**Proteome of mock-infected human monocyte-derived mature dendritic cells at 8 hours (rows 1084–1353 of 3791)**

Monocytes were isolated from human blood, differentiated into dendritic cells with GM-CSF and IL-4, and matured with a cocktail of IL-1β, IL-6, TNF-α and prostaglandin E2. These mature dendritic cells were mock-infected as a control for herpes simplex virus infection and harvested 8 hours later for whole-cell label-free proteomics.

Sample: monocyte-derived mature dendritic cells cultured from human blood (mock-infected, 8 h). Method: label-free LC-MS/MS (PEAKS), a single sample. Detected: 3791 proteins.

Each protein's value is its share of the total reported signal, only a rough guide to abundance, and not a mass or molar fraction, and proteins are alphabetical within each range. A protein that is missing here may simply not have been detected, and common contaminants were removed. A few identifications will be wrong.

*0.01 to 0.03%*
gene,protein id,protein,matched species
ABCE1,P61221,ATP-binding cassette sub-family E member 1,Homo sapiens
ABHD14B,Q96IU4,Putative protein-lysine deacylase ABHD14B,Homo sapiens
ABRACL,Q9P1F3,Costars family protein ABRACL,Homo sapiens
ACADM,P11310,"Medium-chain specific acyl-CoA dehydrogenase, mitochondrial",Homo sapiens
ACTL6A,O96019,Actin-like protein 6A,Homo sapiens
ACTN1,P12814,Alpha-actinin-1,Homo sapiens
AHCYL1,O43865,S-adenosylhomocysteine hydrolase-like protein 1,Homo sapiens
ALAD,P13716,Delta-aminolevulinic acid dehydratase,Homo sapiens
ALCAM,Q13740,CD166 antigen,Homo sapiens
ALDH16A1,Q8IZ83,Aldehyde dehydrogenase family 16 member A1,Homo sapiens
ALDH3A2,P51648,Aldehyde dehydrogenase family 3 member A2,Homo sapiens
ANKFY1,Q9P2R3,Rabankyrin-5,Homo sapiens
ANP32E,Q9BTT0,Acidic leucine-rich nuclear phosphoprotein 32 family member E,Homo sapiens
AP3S1,Q92572,AP-3 complex subunit sigma-1,Homo sapiens
ARHGEF1,M0QZR4,Rho guanine nucleotide exchange factor 1,Homo sapiens
ARL8A,Q96BM9,ADP-ribosylation factor-like protein 8A,Homo sapiens
ARRB2,P32121,Beta-arrestin-2,Homo sapiens
ATG7,O95352,Ubiquitin-like modifier-activating enzyme ATG7,Homo sapiens
ATP2A1,O14983,Sarcoplasmic/endoplasmic reticulum calcium ATPase 1,Homo sapiens
ATXN2L,Q8WWM7,Ataxin-2-like protein,Homo sapiens
BUB3,J3QT28,Mitotic checkpoint protein BUB3,Homo sapiens
CAPRIN1,Q14444,Caprin-1,Homo sapiens
CBR3,O75828,Carbonyl reductase [NADPH] 3,Homo sapiens
CCDC47,Q96A33,PAT complex subunit CCDC47,Homo sapiens
CCT3,P49368,T-complex protein 1 subunit gamma,Homo sapiens
CD1B,P29016,T-cell surface glycoprotein CD1b,Homo sapiens
CD58,B1AMW1,CD58 antigen (Lymphocyte function-associated antigen 3) isoform CRA_c,Homo sapiens
CD83,A0A087WX61,CD83 antigen,Homo sapiens
CHMP5,Q9NZZ3,Charged multivesicular body protein 5,Homo sapiens
CHORDC1,Q9UHD1,Cysteine and histidine-rich domain-containing protein 1,Homo sapiens
CLTB,P09497,Clathrin light chain B,Homo sapiens
CPPED1,Q9BRF8,Serine/threonine-protein phosphatase CPPED1,Homo sapiens
CPVL,Q9H3G5,Probable serine carboxypeptidase CPVL,Homo sapiens
CRKL,P46109,Crk-like protein,Homo sapiens
CSDE1,O75534,Cold shock domain-containing protein E1,Homo sapiens
CTBP1,Q13363,C-terminal-binding protein 1,Homo sapiens
CTSH,A0A087X0D5,Pro-cathepsin H,Homo sapiens
CYP27A1,Q02318,"Sterol 26-hydroxylase, mitochondrial",Homo sapiens
CZIB,Q9NWV4,CXXC motif containing zinc binding protein,Homo sapiens
DCK,P27707,Deoxycytidine kinase,Homo sapiens
DCUN1D1,Q96GG9,DCN1-like protein 1,Homo sapiens
DDB1,Q16531,DNA damage-binding protein 1,Homo sapiens
DDI2,Q5TDH0,Protein DDI1 homolog 2,Homo sapiens
DHX15,O43143,ATP-dependent RNA helicase DHX15,Homo sapiens
DIAPH1,A0A0G2JH68,Protein diaphanous homolog 1,Homo sapiens
DNAJA2,O60884,DnaJ homolog subfamily A member 2,Homo sapiens
DNAJB11,Q9UBS4,DnaJ homolog subfamily B member 11,Homo sapiens
ECI1,P42126,"Enoyl-CoA delta isomerase 1, mitochondrial",Homo sapiens
EIF2B1,Q14232,Translation initiation factor eIF2B subunit alpha,Homo sapiens
EIF3C,Q99613,Eukaryotic translation initiation factor 3 subunit C,Homo sapiens
EIF3K,Q9UBQ5,Eukaryotic translation initiation factor 3 subunit K,Homo sapiens
EIF5B,A0A087WUT6,Eukaryotic translation initiation factor 5B,Homo sapiens
ELMO1,Q92556,Engulfment and cell motility protein 1,Homo sapiens
EMD,P50402,Emerin,Homo sapiens
F8W031,F8W031,DUF3456 domain-containing protein,Homo sapiens
FAH,P16930,Fumarylacetoacetase,Homo sapiens
FKBP15,Q5T1M5,FK506-binding protein 15,Homo sapiens
G3BP2,Q9UN86,Ras GTPase-activating protein-binding protein 2,Homo sapiens
GCLC,P48506,Glutamate--cysteine ligase catalytic subunit,Homo sapiens
GGCT,O75223,Gamma-glutamylcyclotransferase,Homo sapiens
GK,P32189,Glycerol kinase,Homo sapiens
GMPPB,Q9Y5P6,Mannose-1-phosphate guanylyltransferase catalytic subunit beta,Homo sapiens
GNAQ,P50148,Guanine nucleotide-binding protein G(q) subunit alpha,Homo sapiens
GOT1,P17174,"Aspartate aminotransferase, cytoplasmic",Homo sapiens
GPD2,P43304,"Glycerol-3-phosphate dehydrogenase, mitochondrial",Homo sapiens
GSS,P48637,Glutathione synthetase,Homo sapiens
GSTT1,P30711,Glutathione S-transferase theta-1,Homo sapiens
H1-10,Q92522,Histone H1.10,Homo sapiens
HADH,Q16836,"Hydroxyacyl-coenzyme A dehydrogenase, mitochondrial",Homo sapiens
HBS1L,Q9Y450,HBS1-like protein,Homo sapiens
HCN2,Q9UL51,Potassium/sodium hyperpolarization-activated cyclic nucleotide-gated channel 2,Homo sapiens
HIBADH,P31937,"3-hydroxyisobutyrate dehydrogenase, mitochondrial",Homo sapiens
HNMT,P50135,Histamine N-methyltransferase,Homo sapiens
HNRNPL,P14866,Heterogeneous nuclear ribonucleoprotein L,Homo sapiens
IARS,J3KR24,Isoleucine--tRNA ligase cytoplasmic,Homo sapiens
IKBKG,Q9Y6K9,NF-kappa-B essential modulator,Homo sapiens
INF2,Q27J81,Inverted formin-2,Homo sapiens
INPP5D,Q92835,"Phosphatidylinositol 3,4,5-trisphosphate 5-phosphatase 1",Homo sapiens
IPO7,O95373,Importin-7,Homo sapiens
ISG20,Q96AZ6,Interferon-stimulated gene 20 kDa protein,Homo sapiens
ITGA5,P08648,Integrin alpha-5,Homo sapiens
KIF13B,Q9NQT8,Kinesin-like protein KIF13B,Homo sapiens
KLC1,G3V3H3,Kinesin light chain 1,Homo sapiens
KPNA3,O00505,Importin subunit alpha-4,Homo sapiens
KPNA4,O00629,Importin subunit alpha-3,Homo sapiens
KYAT3,Q6YP21,Kynurenine--oxoglutarate transaminase 3,Homo sapiens
LARS1,Q9P2J5,"Leucine--tRNA ligase, cytoplasmic",Homo sapiens
LMNB2,Q03252,Lamin-B2,Homo sapiens
LPP,Q93052,Lipoma-preferred partner,Homo sapiens
LRRC47,Q8N1G4,Leucine-rich repeat-containing protein 47,Homo sapiens
MARCKSL1,P49006,MARCKS-related protein,Homo sapiens
MCTS1,Q9ULC4,Malignant T-cell-amplified sequence 1,Homo sapiens
MOGS,Q13724,Mannosyl-oligosaccharide glucosidase,Homo sapiens
MPDU1,J3KT75,Mannose-P-dolichol utilization defect 1 protein,Homo sapiens
MYADM,Q96S97,Myeloid-associated differentiation marker,Homo sapiens
NADSYN1,Q6IA69,Glutamine-dependent NAD(+) synthetase,Homo sapiens
NAPRT,Q6XQN6,Nicotinate phosphoribosyltransferase,Homo sapiens
NDUFS3,O75489,"NADH dehydrogenase [ubiquinone] iron-sulfur protein 3, mitochondrial",Homo sapiens
NECTIN2,Q92692,Nectin-2,Homo sapiens
NMT1,P30419,Glycylpeptide N-tetradecanoyltransferase 1,Homo sapiens
NR4A3,Q92570,Nuclear receptor subfamily 4 group A member 3,Homo sapiens
NRBP1,Q9UHY1,Nuclear receptor-binding protein,Homo sapiens
NUP133,Q8WUM0,Nuclear pore complex protein Nup133,Homo sapiens
PABPN1,Q86U42,Polyadenylate-binding protein 2,Homo sapiens
PBX2,P40425,Pre-B-cell leukemia transcription factor 2,Homo sapiens
PDLIM5,Q96HC4,PDZ and LIM domain protein 5,Homo sapiens
PEDS1-UBE2V1,I3L0A0,HCG2044781,Homo sapiens
PHB1,P35232,Prohibitin 1,Homo sapiens
PHGDH,O43175,D-3-phosphoglycerate dehydrogenase,Homo sapiens
PITPNA,Q00169,Phosphatidylinositol transfer protein alpha isoform,Homo sapiens
PLAUR,Q03405,Urokinase plasminogen activator surface receptor,Homo sapiens
PLCB2,Q00722,"1-phosphatidylinositol 4,5-bisphosphate phosphodiesterase beta-2",Homo sapiens
PLCG2,P16885,"1-phosphatidylinositol 4,5-bisphosphate phosphodiesterase gamma-2",Homo sapiens
PMM2,O15305,Phosphomannomutase 2,Homo sapiens
POR,P16435,NADPH--cytochrome P450 reductase,Homo sapiens
PPCS,Q9HAB8,Phosphopantothenate--cysteine ligase,Homo sapiens
PPM1A,P35813,Protein phosphatase 1A,Homo sapiens
PPP1R12A,O14974,Protein phosphatase 1 regulatory subunit 12A,Homo sapiens
PPP1R7,Q15435,Protein phosphatase 1 regulatory subunit 7,Homo sapiens
PPP6C,O00743,Serine/threonine-protein phosphatase 6 catalytic subunit,Homo sapiens
PRCP,P42785,Lysosomal Pro-X carboxypeptidase,Homo sapiens
PRDX4,Q13162,Peroxiredoxin-4,Homo sapiens
PSMD10,O75832,26S proteasome non-ATPase regulatory subunit 10,Homo sapiens
PTK2B,Q14289,Protein-tyrosine kinase 2-beta,Homo sapiens
PTPA,Q15257,Serine/threonine-protein phosphatase 2A activator,Homo sapiens
PTPRE,P23469,Receptor-type tyrosine-protein phosphatase epsilon,Homo sapiens
PVR,A0A0A0MSA9,Poliovirus receptor,Homo sapiens
QDPR,P09417,Dihydropteridine reductase,Homo sapiens
RAB11FIP1,Q6WKZ4,Rab11 family-interacting protein 1,Homo sapiens
RAB31,Q13636,Ras-related protein Rab-31,Homo sapiens
RAB32,Q13637,Ras-related protein Rab-32,Homo sapiens
RAB7B,Q96AH8,Ras-related protein Rab-7b,Homo sapiens
RANBP2,P49792,E3 SUMO-protein ligase RanBP2,Homo sapiens
RANGAP1,P46060,Ran GTPase-activating protein 1,Homo sapiens
RAP1A,P62834,Ras-related protein Rap-1A,Homo sapiens
RAP2B,P61225,Ras-related protein Rap-2b,Homo sapiens
RBM14,Q96PK6,RNA-binding protein 14,Homo sapiens
RCC2,Q9P258,Protein RCC2,Homo sapiens
RHOC,Q5JR08,Rho-related GTP-binding protein RhoC,Homo sapiens
RHOF,Q9HBH0,Rho-related GTP-binding protein RhoF,Homo sapiens
RO60,P10155,RNA-binding protein RO60,Homo sapiens
RPL37A,P61513,Large ribosomal subunit protein eL43,Homo sapiens
RPS15,K7EM56,40S ribosomal protein S15,Homo sapiens
RPS23,P62266,Small ribosomal subunit protein uS12,Homo sapiens
RPS26,P62854,Small ribosomal subunit protein eS26,Homo sapiens
RPS27L,Q71UM5,Ribosomal protein eS27-like,Homo sapiens
RTCB,Q9Y3I0,RNA-splicing ligase RtcB homolog,Homo sapiens
RTRAF,Q9Y224,"RNA transcription, translation and transport factor protein",Homo sapiens
RUVBL1,Q9Y265,RuvB-like 1,Homo sapiens
SACM1L,Q9NTJ5,Phosphatidylinositol-3-phosphatase SAC1,Homo sapiens
SAR1A,Q9NR31,Small COPII coat GTPase SAR1A,Homo sapiens
SCIMP,Q6UWF3,SLP adapter and CSK-interacting membrane protein,Homo sapiens
SCPEP1,Q9HB40,Retinoid-inducible serine carboxypeptidase,Homo sapiens
SDHB,P21912,"Succinate dehydrogenase [ubiquinone] iron-sulfur subunit, mitochondrial",Homo sapiens
SEC24C,P53992,Protein transport protein Sec24C,Homo sapiens
SERPINB10,P48595,Serpin B10,Homo sapiens
SERPINB2,P05120,Plasminogen activator inhibitor 2,Homo sapiens
SERPINB8,P50452,Serpin B8,Homo sapiens
SF3A1,Q15459,Splicing factor 3A subunit 1,Homo sapiens
SF3A3,Q12874,Splicing factor 3A subunit 3,Homo sapiens
SF3B3,Q15393,Splicing factor 3B subunit 3,Homo sapiens
SLC44A1,Q8WWI5,Choline transporter-like protein 1,Homo sapiens
SMAP,O00193,Small acidic protein,Homo sapiens
SMAP2,Q8WU79,Stromal membrane-associated protein 2,Homo sapiens
SMS,P52788,Spermine synthase,Homo sapiens
SNRNP70,P08621,U1 small nuclear ribonucleoprotein 70 kDa,Homo sapiens
SNU13,P55769,NHP2-like protein 1,Homo sapiens
SNX5,Q9Y5X3,Sorting nexin-5,Homo sapiens
SPCS3,P61009,Signal peptidase complex subunit 3,Homo sapiens
SPR,P35270,Sepiapterin reductase,Homo sapiens
SRP68,Q9UHB9,Signal recognition particle subunit SRP68,Homo sapiens
SRP72,O76094,Signal recognition particle subunit SRP72,Homo sapiens
SRRM2,Q9UQ35,Serine/arginine repetitive matrix protein 2,Homo sapiens
SRSF7,A0A0B4J1Z1,Serine/arginine-rich-splicing factor 7,Homo sapiens
STAT1,P42224,Signal transducer and activator of transcription 1-alpha/beta,Homo sapiens
STAT3,P40763,Signal transducer and activator of transcription 3,Homo sapiens
STAT6,P42226,Signal transducer and activator of transcription 6,Homo sapiens
STX7,O15400,Syntaxin-7,Homo sapiens
SUCLA2,Q9P2R7,"Succinate--CoA ligase [ADP-forming] subunit beta, mitochondrial",Homo sapiens
SUCLG2,Q96I99,"Succinate--CoA ligase [GDP-forming] subunit beta, mitochondrial",Homo sapiens
SWAP70,Q9UH65,Switch-associated protein 70,Homo sapiens
SYK,P43405,Tyrosine-protein kinase SYK,Homo sapiens
TAX1BP3,O14907,Tax1-binding protein 3,Homo sapiens
TFG,Q92734,Protein TFG,Homo sapiens
THOP1,P52888,Thimet oligopeptidase,Homo sapiens
TMED2,Q15363,Transmembrane emp24 domain-containing protein 2,Homo sapiens
TMEM205,K7ELQ9,Transmembrane protein 205,Homo sapiens
TOLLIP,Q9H0E2,Toll-interacting protein,Homo sapiens
TOMM34,Q15785,Mitochondrial import receptor subunit TOM34,Homo sapiens
TOP1,P11387,DNA topoisomerase 1,Homo sapiens
TRIM25,Q14258,E3 ubiquitin/ISG15 ligase TRIM25,Homo sapiens
TTLL12,Q14166,Tubulin--tyrosine ligase-like protein 12,Homo sapiens
TYROBP,X6RGC9,TYRO protein tyrosine kinase-binding protein,Homo sapiens
U2AF1,Q01081,Splicing factor U2AF 35 kDa subunit,Homo sapiens
UBA2,Q9UBT2,SUMO-activating enzyme subunit 2,Homo sapiens
UBE2K,P61086,Ubiquitin-conjugating enzyme E2 K,Homo sapiens
UBE2M,P61081,NEDD8-conjugating enzyme Ubc12,Homo sapiens
UBE2Z,Q9H832,Ubiquitin-conjugating enzyme E2 Z,Homo sapiens
UBE3C,Q15386,Ubiquitin-protein ligase E3C,Homo sapiens
UBR4,Q5T4S7,E3 ubiquitin-protein ligase UBR4,Homo sapiens
UFD1,Q92890,Ubiquitin recognition factor in ER-associated degradation protein 1,Homo sapiens
UFL1,O94874,E3 UFM1-protein ligase 1,Homo sapiens
UL13,P04290,Serine/threonine-protein kinase UL13,Human herpesvirus 1
UPF1,Q92900,Regulator of nonsense transcripts 1,Homo sapiens
UROD,P06132,Uroporphyrinogen decarboxylase,Homo sapiens
USP8,P40818,Ubiquitin carboxyl-terminal hydrolase 8,Homo sapiens
VAC14,Q08AM6,Protein VAC14 homolog,Homo sapiens
VAMP3,Q15836,Vesicle-associated membrane protein 3,Homo sapiens
XPO7,Q9UIA9,Exportin-7,Homo sapiens

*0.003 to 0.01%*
gene,protein id,name
ACSF2,Q96CM8,"Medium-chain acyl-CoA ligase ACSF2, mitochondrial"
ACSS2,Q9NR19,"Acetyl-coenzyme A synthetase, cytoplasmic"
AMPD2,Q01433,AMP deaminase 2
AP3M1,Q9Y2T2,AP-3 complex subunit mu-1
APBB1IP,Q7Z5R6,Amyloid beta A4 precursor protein-binding family B member 1-interacting protein
ARFGAP2,Q8N6H7,ADP-ribosylation factor GTPase-activating protein 2
ARID1B,Q8NFD5,AT-rich interactive domain-containing protein 1B
ATP11A,P98196,Phospholipid-transporting ATPase IH
CLCN7,P51798,H(+)/Cl(-) exchange transporter 7
CYB5R1,Q9UHQ9,NADH-cytochrome b5 reductase 1
CYP2S1,Q96SQ9,Cytochrome P450 2S1
CYTIP,O60759,Cytohesin-interacting protein
DNAJB6,O75190,DnaJ homolog subfamily B member 6
DOK2,O60496,Docking protein 2
DRAP1,Q14919,Dr1-associated corepressor
ENOPH1,Q9UHY7,Enolase-phosphatase E1
FAM162A,F8W7Q4,Protein FAM162A
GMIP,Q9P107,GEM-interacting protein
GNAS,P63092,Guanine nucleotide-binding protein G(s) subunit alpha isoforms short
GNPDA1,P46926,Glucosamine-6-phosphate deaminase 1
GPNMB,Q14956,Transmembrane glycoprotein NMB
GPR183,P32249,G-protein coupled receptor 183
H0YHG0,H0YHG0,DnaJ homolog subfamily C member 14
H1-0,P07305,Histone H1.0
HDLBP,A0A024R4E5,High density lipoprotein binding protein (Vigilin) isoform CRA_a
HMGB3,E9PES6,High mobility group protein B3
IER3IP1,Q9Y5U9,Immediate early response 3-interacting protein 1
ILVBL,A1L0T0,2-hydroxyacyl-CoA lyase 2
LSM3,P62310,U6 snRNA-associated Sm-like protein LSm3
LYN,P07948,Tyrosine-protein kinase Lyn
MOSPD2,Q8NHP6,Motile sperm domain-containing protein 2
MYO18A,A0A0D9SFK2,Unconventional myosin-XVIIIa
MYO1C,F5H6E2,Unconventional myosin-Ic
NCF1C,A8MVU1,Putative neutrophil cytosol factor 1C
NDRG1,Q92597,Protein NDRG1
NDUFA8,P51970,NADH dehydrogenase [ubiquinone] 1 alpha subcomplex subunit 8
NPLOC4,Q8TAT6,Nuclear protein localization protein 4 homolog
NSDHL,Q15738,"Sterol-4-alpha-carboxylate 3-dehydrogenase, decarboxylating"
PACS1,Q6VY07,Phosphofurin acidic cluster sorting protein 1
PDAP1,Q13442,28 kDa heat- and acid-stable phosphoprotein
PDCD6,O75340,Programmed cell death protein 6
PNPLA6,Q8IY17,Patatin-like phospholipase domain-containing protein 6
PRKAR2A,P13861,cAMP-dependent protein kinase type II-alpha regulatory subunit
PSMD4,P55036,26S proteasome non-ATPase regulatory subunit 4
PSMD9,J3KN29,26S proteasome non-ATPase regulatory subunit 9
RP2,O75695,Protein XRP2
RPE,Q96AT9,Ribulose-phosphate 3-epimerase
SEC63,Q9UGP8,Translocation protein SEC63 homolog
SPTLC1,O15269,Serine palmitoyltransferase 1
SRRT,Q9BXP5,Serrate RNA effector molecule homolog
SSR4,P51571,Translocon-associated protein subunit delta
SSRP1,Q08945,FACT complex subunit SSRP1
SUPT16H,Q9Y5B9,FACT complex subunit SPT16
TAP2,X5CMH5,Antigen peptide transporter 2
TCIRG1,Q13488,V-type proton ATPase 116 kDa subunit a 3
TRA2A,Q13595,Transformer-2 protein homolog alpha
TSFM,P43897,"Elongation factor Ts, mitochondrial"
UBE2D1,A0A087WW00,Ubiquitin-conjugating enzyme E2 D1
USP9X,Q93008,Ubiquitin carboxyl-terminal hydrolase 9X
VPS4A,Q9UN37,Vacuolar protein sorting-associated protein 4A
VTA1,A0A087WY55,Chromosome 6 open reading frame 55 isoform CRA_b